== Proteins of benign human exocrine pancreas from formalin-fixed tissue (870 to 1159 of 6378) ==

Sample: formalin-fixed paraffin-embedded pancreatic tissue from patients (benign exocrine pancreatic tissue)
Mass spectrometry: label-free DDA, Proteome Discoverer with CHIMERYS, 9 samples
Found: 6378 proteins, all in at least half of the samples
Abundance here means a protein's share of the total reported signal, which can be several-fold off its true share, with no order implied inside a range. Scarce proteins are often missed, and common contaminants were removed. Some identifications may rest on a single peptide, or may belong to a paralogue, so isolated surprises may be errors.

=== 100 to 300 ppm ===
A1BG – Alpha-1B-glycoprotein
ABCF1 – ATP-binding cassette sub-family F member 1
ACAD9 – Complex I assembly factor ACAD9, mitochondrial
ACADS – Short-chain specific acyl-CoA dehydrogenase, mitochondrial
ACADSB – Short/branched chain specific acyl-CoA dehydrogenase, mitochondrial
ACOT2 – Acyl-coenzyme A thioesterase 2, mitochondrial
ACTR1A – Alpha-centractin
ADD1 – Alpha-adducin
ADK – Adenosine kinase
AFG2B – ATPase family gene 2 protein homolog B
AGL – Glycogen debranching enzyme
AGR2 – Anterior gradient protein 2 homolog
AK1 – Adenylate kinase isoenzyme 1
ALDH3A2 – Aldehyde dehydrogenase family 3 member A2
ALYREF – THO complex subunit 4
ANKFY1 – Rabankyrin-5
ANP32B – Acidic leucine-rich nuclear phosphoprotein 32 family member B
ANXA7 – Annexin A7
AP2A1 – AP-2 complex subunit alpha-1
APEH – Acylamino-acid-releasing enzyme
APMAP – Adipocyte plasma membrane-associated protein
APOA4 – Apolipoprotein A-IV
ARFGAP3 – ADP-ribosylation factor GTPase-activating protein 3
ARHGAP1 – Rho GTPase-activating protein 1
ARL1 – ADP-ribosylation factor-like protein 1
ARL8B – ADP-ribosylation factor-like protein 8B
ARPC1B – Actin-related protein 2/3 complex subunit 1B
ARSL – Arylsulfatase L
ASS1 – Argininosuccinate synthase
ATAD3A – ATPase family AAA domain-containing protein 3A
ATL3 – Atlastin-3
ATP13A1 – Endoplasmic reticulum transmembrane helix translocase
ATP5MG – ATP synthase F(0) complex subunit g, mitochondrial
ATP5PD – ATP synthase peripheral stalk subunit d, mitochondrial
ATP6V1H – V-type proton ATPase subunit H
ATXN10 – Ataxin-10
BCKDHA – 2-oxoisovalerate dehydrogenase subunit alpha, mitochondrial
BGN – Biglycan
BORCS6 – BLOC-1-related complex subunit 6
BUB3 – Mitotic checkpoint protein BUB3
BZW1 – eIF5-mimic protein 2
C11orf54 – Ester hydrolase C11orf54
C1QBP – Complement component 1 Q subcomponent-binding protein, mitochondrial
CADPS – Calcium-dependent secretion activator 1
CAPZA2 – F-actin-capping protein subunit alpha-2
CASK – Peripheral plasma membrane protein CASK
CBX3 – Chromobox protein homolog 3
CD63 – CD63 antigen
CKB – Creatine kinase B-type
CKMT2 – Creatine kinase S-type, mitochondrial
CLTA – Clathrin light chain A
CLTB – Clathrin light chain B
CMA1 – Chymase
CMBL – Carboxymethylenebutenolidase homolog
COL15A1 – Collagen alpha-1(XV) chain
COL4A2 – Collagen alpha-2(IV) chain
COMT – Catechol O-methyltransferase
COPS4 – COP9 signalosome complex subunit 4
CORO1B – Coronin-1B
COX6B1 – Cytochrome c oxidase subunit 6B1
CPE – Carboxypeptidase E
CPNE3 – Copine-3
CPT1A – Carnitine O-palmitoyltransferase 1, liver isoform
CSE1L – Exportin-2
CTSB – Cathepsin B
CTSG – Cathepsin G
CYGB – Cytoglobin
DDX5 – Probable ATP-dependent RNA helicase DDX5
DLAT – Dihydrolipoyllysine-residue acetyltransferase component of pyruvate dehydrogenase complex, mitochondrial
DNM2 – Dynamin-2
DNMT1 – DNA (cytosine-5)-methyltransferase 1
DNPEP – Aspartyl aminopeptidase
DNPH1 – 5-hydroxymethyl-dUMP N-hydrolase
DPP3 – Dipeptidyl peptidase 3
DPP7 – Dipeptidyl peptidase 2
DSP – Desmoplakin
DYNC1I2 – Cytoplasmic dynein 1 intermediate chain 2
ECI2 – Enoyl-CoA delta isomerase 2
EFHD2 – EF-hand domain-containing protein D2
EIF3I – Eukaryotic translation initiation factor 3 subunit I
EIF4B – Eukaryotic translation initiation factor 4B
EIF4G2 – Eukaryotic translation initiation factor 4 gamma 2
EIF4H – Eukaryotic translation initiation factor 4H
EIF5 – Eukaryotic translation initiation factor 5
EMC1 – ER membrane protein complex subunit 1
ERAP1 – Endoplasmic reticulum aminopeptidase 1
ERGIC1 – Endoplasmic reticulum-Golgi intermediate compartment protein 1
ETF1 – Eukaryotic peptide chain release factor subunit 1
ETFDH – Electron transfer flavoprotein-ubiquinone oxidoreductase, mitochondrial
FABP5 – Fatty acid-binding protein 5
FAM120A – Constitutive coactivator of PPAR-gamma-like protein 1
FBL – rRNA 2'-O-methyltransferase fibrillarin
FCSK – L-fucose kinase
FHIP2A – FHF complex subunit HOOK interacting protein 2A
FKBP1A – Peptidyl-prolyl cis-trans isomerase FKBP1A
FTL – Ferritin light chain
FUS – RNA-binding protein FUS
G3BP1 – Ras GTPase-activating protein-binding protein 1
G6PD – Glucose-6-phosphate 1-dehydrogenase
GALK1 – Galactokinase
GALNT2 – Polypeptide N-acetylgalactosaminyltransferase 2
GBF1 – Golgi-specific brefeldin A-resistance guanine nucleotide exchange factor 1
GC – Vitamin D-binding protein
GCA – Grancalcin
GCG – Pro-glucagon
GET3 – ATPase GET3
GFUS – GDP-L-fucose synthase
GGT1 – Glutathione hydrolase 1 proenzyme
GLG1 – Golgi apparatus protein 1
GNAI2 – Guanine nucleotide-binding protein G(i) subunit alpha-2
GOLGB1 – Golgin subfamily B member 1
GORASP2 – Golgi reassembly-stacking protein 2
GPD2 – Glycerol-3-phosphate dehydrogenase, mitochondrial
GPHN – Gephyrin
GPS1 – COP9 signalosome complex subunit 1
GTF2I – General transcription factor II-I
GYG1 – Glycogenin-1
HACD3 – Very-long-chain (3R)-3-hydroxyacyl-CoA dehydratase 3
HAGH – Hydroxyacylglutathione hydrolase, mitochondrial
HBS1L – HBS1-like protein
HDDC3 – Guanosine-3',5'-bis(diphosphate) 3'-pyrophosphohydrolase MESH1
HDGFL3 – Hepatoma-derived growth factor-related protein 3
HEBP1 – Heme-binding protein 1
HEXB – Beta-hexosaminidase subunit beta
HIBADH – 3-hydroxyisobutyrate dehydrogenase, mitochondrial
HID1 – Protein HID1
HINT1 – Adenosine 5'-monophosphoramidase HINT1
HNRNPUL2 – Heterogeneous nuclear ribonucleoprotein U-like protein 2
ILK – Scaffold protein ILK
ITIH1 – Inter-alpha-trypsin inhibitor heavy chain H1
IVD – Isovaleryl-CoA dehydrogenase, mitochondrial
JUP – Junction plakoglobin
KHDRBS1 – KH domain-containing, RNA-binding, signal transduction-associated protein 1
LAMA2 – Laminin subunit alpha-2
LAMA4 – Laminin subunit alpha-4
LAMB2 – Laminin subunit beta-2
LANCL1 – Glutathione S-transferase LANCL1
LARP1 – La-related protein 1
LTF – Lactotransferrin
MACROD1 – ADP-ribose glycohydrolase MACROD1
MBD2 – Methyl-CpG-binding domain protein 2
MIA3 – Transport and Golgi organization protein 1 homolog
MPI – Mannose-6-phosphate isomerase
MPST – 3-mercaptopyruvate sulfurtransferase
MTARC2 – Mitochondrial amidoxime reducing component 2
MTDH – Protein LYRIC
MYH14 – Myosin-14
MYO1B – Unconventional myosin-Ib
NADK2 – NAD kinase 2, mitochondrial
NAGK – N-acetyl-D-glucosamine kinase
NAMPT – Nicotinamide phosphoribosyltransferase
NAXE – NAD(P)H-hydrate epimerase
NCKAP1 – Nck-associated protein 1
NCOA5 – Nuclear receptor coactivator 5
NDRG1 – Protein NDRG1
NDUFA10 – NADH dehydrogenase [ubiquinone] 1 alpha subcomplex subunit 10, mitochondrial
NDUFA4 – Cytochrome c oxidase subunit NDUFA4
NDUFS3 – NADH dehydrogenase [ubiquinone] iron-sulfur protein 3, mitochondrial
NDUFS5 – NADH dehydrogenase [ubiquinone] iron-sulfur protein 5
NHERF1 – Na(+)/H(+) exchange regulatory cofactor NHE-RF1
NIPSNAP2 – Protein NipSnap homolog 2
NIPSNAP3A – Protein NipSnap homolog 3A
NIT1 – Deaminated glutathione amidase
NIT2 – Omega-amidase NIT2
NOP56 – Nucleolar protein 56
NSFL1C – NSFL1 cofactor p47
NUDC – Nuclear migration protein nudC
NUP93 – Nuclear pore complex protein Nup93
OPLAH – 5-oxoprolinase
ORM1 – Alpha-1-acid glycoprotein 1
OS9 – Protein OS-9
PAICS – Bifunctional phosphoribosylaminoimidazole carboxylase/phosphoribosylaminoimidazole succinocarboxamide synthetase
PAPSS2 – Bifunctional 3'-phosphoadenosine 5'-phosphosulfate synthase 2
PCCB – Propionyl-CoA carboxylase beta chain, mitochondrial
PDIA5 – Protein disulfide-isomerase A5
PDXDC1 – Pyridoxal-dependent decarboxylase domain-containing protein 1
PDXP – Chronophin
PFKP – ATP-dependent 6-phosphofructokinase, platelet type
PGD – 6-phosphogluconate dehydrogenase, decarboxylating
PGM2 – Phosphopentomutase
PHPT1 – 14 kDa phosphohistidine phosphatase
PLP2 – Proteolipid protein 2
PLPBP – Pyridoxal phosphate homeostasis protein
POSTN – Periostin
PPP1R18 – Phostensin
PPP1R7 – Protein phosphatase 1 regulatory subunit 7
PPP2CB – Serine/threonine-protein phosphatase 2A catalytic subunit beta isoform
PRKAR2A – cAMP-dependent protein kinase type II-alpha regulatory subunit
PRKRA – Interferon-inducible double-stranded RNA-dependent protein kinase activator A
PRRC1 – Protein PRRC1
PSMA2 – Proteasome subunit alpha type-2
PSMA4 – Proteasome subunit alpha type-4
PSMB3 – Proteasome subunit beta type-3
PSMB7 – Proteasome subunit beta type-7
PSMC3 – 26S proteasome regulatory subunit 6A
PSMC4 – 26S proteasome regulatory subunit 6B
PSMC5 – 26S proteasome regulatory subunit 8
PSMC6 – 26S proteasome regulatory subunit 10B
PSMD11 – 26S proteasome non-ATPase regulatory subunit 11
PSMD14 – 26S proteasome non-ATPase regulatory subunit 14
PTER – N-acetyltaurine hydrolase
PTGES3 – Prostaglandin E synthase 3
PTPA – Serine/threonine-protein phosphatase 2A activator
PURA – Transcriptional activator protein Pur-alpha
QDPR – Dihydropteridine reductase
RAB10 – Ras-related protein Rab-10
RAB14 – Ras-related protein Rab-14
RAB18 – Ras-related protein Rab-18
RAB1B – Ras-related protein Rab-1B
RALY – RNA-binding protein Raly
RANBP2 – E3 SUMO-protein ligase RanBP2
RAP1B – Ras-related protein Rap-1b
RBM10 – RNA-binding protein 10
RBM14 – RNA-binding protein 14
RBMXL1 – RNA binding motif protein, X-linked-like-1
RBP4 – Retinol-binding protein 4
REEP5 – Receptor expression-enhancing protein 5
RNF126 – E3 ubiquitin-protein ligase RNF126
RNF213 – E3 ubiquitin-protein ligase RNF213
RPL22 – Large ribosomal subunit protein eL22
RPL35 – Large ribosomal subunit protein uL29
RTRAF – RNA transcription, translation and transport factor protein
RUVBL1 – RuvB-like 1
RUVBL2 – RuvB-like 2
S100A8 – Protein S100-A8
SACM1L – Phosphatidylinositol-3-phosphatase SAC1
SAMM50 – Sorting and assembly machinery component 50 homolog
SCARB2 – Lysosome membrane protein 2
SCLY – Selenocysteine lyase
SDF2L1 – Stromal cell-derived factor 2-like protein 1
SDHB – Succinate dehydrogenase [ubiquinone] iron-sulfur subunit, mitochondrial
SEC16A – Protein transport protein Sec16A
SEC23A – Protein transport protein Sec23A
SEPTIN7 – Septin-7
SF3A1 – Splicing factor 3A subunit 1
SF3B2 – Splicing factor 3B subunit 2
SFXN1 – Sideroflexin-1
SKIC2 – Superkiller complex protein 2
SLC25A11 – Mitochondrial 2-oxoglutarate/malate carrier protein
SLC25A12 – Electrogenic aspartate/glutamate antiporter SLC25A12, mitochondrial
SLC25A13 – Electrogenic aspartate/glutamate antiporter SLC25A13, mitochondrial
SLC4A1 – Band 3 anion transport protein
SNRPB – Small nuclear ribonucleoprotein-associated proteins B and B'
SNRPD3 – Small nuclear ribonucleoprotein Sm D3
SNX2 – Sorting nexin-2
SOD1 – Superoxide dismutase [Cu-Zn]
SPCS1 – Signal peptidase complex subunit 1
SRI – Sorcin
SRRM2 – Serine/arginine repetitive matrix protein 2
SRSF2 – Serine/arginine-rich splicing factor 2
SRSF6 – Serine/arginine-rich splicing factor 6
SRSF7 – Serine/arginine-rich splicing factor 7
SSBP1 – Single-stranded DNA-binding protein, mitochondrial
SSR3 – Translocon-associated protein subunit gamma
STOML2 – Stomatin-like protein 2, mitochondrial
SURF4 – Surfeit locus protein 4
SYNGR2 – Synaptogyrin-2
SYVN1 – E3 ubiquitin-protein ligase synoviolin
TBC1D2B – TBC1 domain family member 2B
TBCA – Tubulin-specific chaperone A
TFRC – Transferrin receptor protein 1
THOP1 – Thimet oligopeptidase
TIMM44 – Mitochondrial import inner membrane translocase subunit TIM44
TINAGL1 – Tubulointerstitial nephritis antigen-like
TMED3 – Transmembrane emp24 domain-containing protein 3
TMEM109 – Voltage-gated monoatomic cation channel TMEM109
TNS1 – Tensin-1
TOMM70 – Mitochondrial import receptor subunit TOM70
TPM3 – Tropomyosin alpha-3 chain
TPP1 – Tripeptidyl-peptidase 1
TSN – Translin
TUBB2A – Tubulin beta-2A chain
TXN – Thioredoxin
U2AF2 – Splicing factor U2AF 65 kDa subunit
UBA6 – Ubiquitin-like modifier-activating enzyme 6
UBE2L3 – Ubiquitin-conjugating enzyme E2 L3
UBR4 – E3 ubiquitin-protein ligase UBR4
UFC1 – Ubiquitin-fold modifier-conjugating enzyme 1
UMPS – Uridine 5'-monophosphate synthase
UQCRB – Cytochrome b-c1 complex subunit 7
UQCRH – Cytochrome b-c1 complex subunit 6, mitochondrial
UQCRQ – Cytochrome b-c1 complex subunit 8
USP7 – Ubiquitin carboxyl-terminal hydrolase 7
VPS13C – Intermembrane lipid transfer protein VPS13C
VTN – Vitronectin
WDR24 – GATOR2 complex protein WDR24
YBX1 – Y-box-binding protein 1
YWHAH – 14-3-3 protein eta
ZC3H11A – Zinc finger CCCH domain-containing protein 11A
ZFR – Zinc finger RNA-binding protein